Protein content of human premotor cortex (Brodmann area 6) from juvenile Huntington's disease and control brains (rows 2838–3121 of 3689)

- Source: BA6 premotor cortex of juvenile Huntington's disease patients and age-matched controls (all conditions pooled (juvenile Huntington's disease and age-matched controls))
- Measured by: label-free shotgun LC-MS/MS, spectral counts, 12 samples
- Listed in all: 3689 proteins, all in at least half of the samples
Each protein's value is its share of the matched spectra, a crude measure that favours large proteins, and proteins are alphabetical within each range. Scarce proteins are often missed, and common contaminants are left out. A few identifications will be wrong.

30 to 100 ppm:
ACSS3; ACTBL2; ACTL6B; AGO1; AGPAT4; AKAP7; ALS2; AMPD3; ARFGEF1; ARVCF; ASAP2; ATG2B; ATP13A1; BAX; BCAT2; BZW1; C2CD2; CARS2.
CBARP; CCS; CD38; CD63; CHID1; CLEC2L; CMTM4; CNPY3; COL2A1; COPE; COPZ1; COQ7; CPSF6; CPVL; CSNK1E; CSTF2; CTSL; CTTNBP2.
CYTH2; DARS2; DNAJC19; DOCK7; DYNLT1; EARS2; EFR3A; EFTUD2; ELAVL2; ELMO2; ENPP4; EPB42; EPM2A; EXOC6; FAM136A; FAM210A; FAM241B; FBXO44.
FKBP15; GAPDHS; GET4; GGA3; GMDS; GON7; GOPC; GRID1; GRIN2A; GRM1; GSTZ1; GYPA; H1-5; HABP4; HCN1; HECW2; HS1BP3; HSD17B8.
HSPB8; ICA1; IDS; ILDR2; ITPK1; LACTB; LACTB2; LIN7B; LMNB1; LRRC75A; MAIP1; MIA3; MPZ; MRPS22; MSI2; MSRB2; MX1; MYO1F.
NAA15; NAV1; NDEL1; NDUFA1; NT5C; NUDT16; OSGEP; PABPC4; PBLD; PCNP; PDCD10; PDE4B; PDP1; PDS5B; PEX11B; PHKB; PKIA; PLCXD3.
POLR2M; PPAT; PPID; PPP1R12B; PPP2R2D; PPP6R3; PSAP; PTGFRN; PTRH2; PUF60; PYCR3; RAB15; RAPH1; RASAL2; RDH13; RFTN2; RGS7BP; RILPL1.
RIMOC1; RLBP1; RNASET2; RNMT; RPL24; RPL30; RPRD1B; RRAGA; RTL8C; SAMHD1; SEC62; SEPHS1; SERPINC1; SF3A3; SLC17A6; SLC20A2; SLC27A1; SNAP23.
SNF8; SNRPGP15/SNRPG; SNX18; SPG7; SRSF9; STAM2; STMN3; STX4; SYNRG; TBC1D15; TBCC; TBRG4; TEX2; TMED8; TMEM222; TMEM256; TOMM20; TRAPPC9.
TRIM25; TRIM32; TYMP; UBA2; UBQLN4; UPF2; USP14; USP15; USP7; VPS28; VPS39; VPS4B; VTI1B; VWF; WARS2; WDR26; WDR82; ZER1.

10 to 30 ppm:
ABCA2; ABCF3; ACY1; ADGRG1; AKR1C2; ALDH16A1; ANKRD28; ASPSCR1; BAD; BMPR2; C15orf38-AP3S2; CCDC88A; CD14; CDC42BPA; CDC5L; CDH6; CDK14; CDK16; CIRBP; COMMD2; COMMD5.
CPLX3; CPNE8; DENND10P1/DENND10; DGKA; DOCK4; EFNB2; EIF3K; ELFN2; EMC7; ENAH; EPB41; EPS15L1; ERGIC1; ERLEC1; EVI2A; FAF1; FAM177A1; FTO; FUS; FXR1; GOLGA3.
GYS1; IGLON5; KCTD21; KDSR; KIF21B; LMTK3; LRRC8B; LRRFIP1; LSM14A; LYNX1; MEST; MOSPD2; MRPS27; MRPS7; MSRA; MYDGF; NOP58; NTNG1; NUP155; OGFRL1; PDE4D.
PELO; PITPNM1; PLPPR4; PLXNA2; PPCS; PPP1R11; PRICKLE2; PRPS2; PRXL2B; PTDSS2; PTPRK; PTPRT; PURG; PYM1; RAB24; RAB9B; RBM4; RETREG3; RFK; RGS20; RRAGC.
SCN8A; SENP8; SERPINH1; SMC3; SPHK2; SURF1; TANGO2; TOMM34; TP53BP1; TPBG; TRAPPC10; TRHDE; TRMT112; UBAC1; USP8; UTRN; WDR54; WIPF3; YOD1; ZFR.